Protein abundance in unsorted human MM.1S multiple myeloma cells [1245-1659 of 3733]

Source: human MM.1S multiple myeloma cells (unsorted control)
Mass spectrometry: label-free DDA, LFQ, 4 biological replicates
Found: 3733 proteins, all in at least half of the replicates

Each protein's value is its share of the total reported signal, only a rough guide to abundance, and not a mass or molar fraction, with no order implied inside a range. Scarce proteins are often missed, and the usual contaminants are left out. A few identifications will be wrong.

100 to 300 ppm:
ABCF2; ACADM; ACO1; ACSS1; ADK; ADSS2; AHCTF1; AIP; AKR7A2; ALDH1B1; ARL3.
ARL8A; ATP5MG; ATP6V1E1; ATP6V1H; ATXN2L; BAX; BCAS2; BUD31; CASP8; CELF2; CHCHD4.
CHD4; CHMP2A; CIAO1; CLIC2; CLN6; CLNS1A; COA6; COMMD8; COPS4; COPS6; COX6C.
CPOX; CSNK2A1/CSNK2A3; CUL2; CUX1; CYB5R3; CZIB; DCTPP1; DCUN1D1; DCXR; DNAJC9; DTYMK.
DYNC1H1; FAM120A; FAM136A; FAM3C; FKBP5; FLII; FTSJ3; G6PD; GALK1; GAMT; GCDH.
GFM1; GLB1; GRPEL1; GTF2I; H1-3; HDLBP; IDH1; IRF2BP2; ISOC1; ITPA; IVD.
KIFC1; LIN7C; LMNA; LSM14A; MAN1A1; MIX23; MRPL41; MRPL54; MSH6; MSI2; MYG1.
NDUFAF3; NDUFS2; NDUFS7; NNT; NOMO3/NOMO2; NSD2; NUP62; OAT; PACSIN1; PCYOX1L; PEA15.
PFDN4; PHF5A; PHKA1; PHPT1; PICALM; PITRM1; PLPBP; PMPCB; PMVK; POLR2C; PPAT.
PPP1R12A; PPP1R7; PRRC1; PYCR1; RCN2; RCSD1; RDX; REXO2; RNPS1; RPL7L1; RPRD1B.
RRM2; SCYL1; SERF2; SLK; SMARCC1; SMC1A; SNX3; SPATS2; SRP54; SRP68; SRPRA.
SRSF4; STK26; STK4; TBCB; TFAM; TFRC; TIMM9; TKFC; TMOD3; TNFAIP8; TNPO3.
TRA2A; TUBG1/TUBG2; UQCRB; VAPB; VPS28; VPS4B; WIPF1; XPNPEP1; XRN2; ZC3HAV1.

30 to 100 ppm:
AASDHPPT; ABI1; ACBD3; ACSL4; AGFG1; AGMAT; AGPS; ALDH18A1; ALDH5A1; ALDOC; ALG2; AP1M1; AP2A2; AP3B1; AP3D1; APPL1; ARFGAP3; ARGLU1; ARHGAP4; ARL8B.
ARMC1; ARPC1A; ASAP1; ATAD3A; ATP2A2; ATP5ME; ATP6V0D1; ATP6V1F; ATXN10; BDH1; BLVRB; BYSL; BZW1; CAB39; CADM1; CARS2; CASP10; CAST; CAT; CBX1.
CCDC47; CDK5RAP3; CERS6; CHERP; CHTOP; CIAPIN1; CISD2; CKAP5; CKS1B; CLPB; CMSS1; COMTD1; COPS2; COPS5; COPS8; CPNE1; CPNE3; CRKL; CSDE1; CUL1.
CYFIP2; DAP; DDX18; DERL1; DIAPH1; DIMT1; DNAJC7; DOCK2; DOHH; DPM3; DYNC1LI1; DYNLL2; DYNLRB1; DYNLT3; ECH1; ECI2; EIF2A; EIF2AK2; EIF2B2; ELMO1.
EPHX1; EPS15; ERLEC1; EXOSC2; FLOT1; FOXO3; FUBP3; GABARAP/GABARAPL1; GAS2; GBA1; GDI1; GFUS; GLA; GLDC; GLUL; GNL3; GNPAT; GPS1; GRB2; GTF3C4.
GUK1; HACD3; HBS1L; HCCS; HDAC1; HDHD5; HEBP1; HEXA; HM13; HTATSF1; IARS2; ICAM3; IGF2BP3; ILKAP; IMPDH1; INPP4A; IPO4; IPO9; ISOC2; IST1.
JPT2; LACTB2; LAMP2; LAMTOR1; LANCL1; LETM1; LIME1; LY9; MACROD1; MAPK1; ME1; MEMO1; METTL1; MFF; MGST3; MPI; MRPL10; MRPL23; MRPL3; MRPL45.
MRPL49; MRPS12; MRPS16; MRPS17; MRPS25; MRPS35; MRTO4; MTA2; MYO18A; MYO1D; MYO5A; NCAPD2; NCAPH; NCBP2; NCLN; NDUFA13; NDUFA4; NDUFB11; NFKB1; NHEJ1.
NIF3L1; NIP7; NSDHL; NSF; NT5C2; NUP133; NUP153; NUP210; OGA; OGDH; OGT; OSTF1; OXSR1; PABPC1; PALM2AKAP2; PAWR; PBXIP1; PCYT1A; PDCD11; PDCD4.
PDHX; PDIA5; PDLIM3; PDS5A; PDS5B; PEX19; PGM2; PGP; PIN4; PITPNA; PKP2; PLIN3; POLE3; POLR2B; POLR2H; PPCS; PPIG; PPP1R12C; PPP1R8; PQBP1.
PREB; PRKD2; PRKD3; PRMT5; PRPF4; PRPF40A; PRPF6; PSMB10; PSMD5; PSMG1; PTCD3; PTGES2; RAB3GAP1; RAB5B; RAD50; RAP1GDS1; RASSF5; RBM12; RBM22; RBM25.
RBM26; RBX1; RFC4; RHOG; RRP12; RSL24D1; RTN3; SAMM50; SEC16A; SEC22B; SEC23IP; SEC24C; SEC24D; SH3BP1/BARGIN; SKIC3; SLC16A1; SLC38A1; SLC44A1; SLC7A5; SMARCA5.
SMC2; SMCHD1; SMNDC1; SMS; SNX2; SRGAP2/SRGAP2B/SRGAP2C; SUGT1; SUPT5H; SYK; SYMPK; TCERG1; TECR; THOC3; TIAL1; TIMM8A; TM9SF2; TOMM70; TOP2A; TRMT10C; TSR1.
UBLCP1; UBR4; UBTF; UBXN7; UFL1; UROD; VAT1; VPS26A; WDR36; WDR43; XPOT; XRN1; YBX3.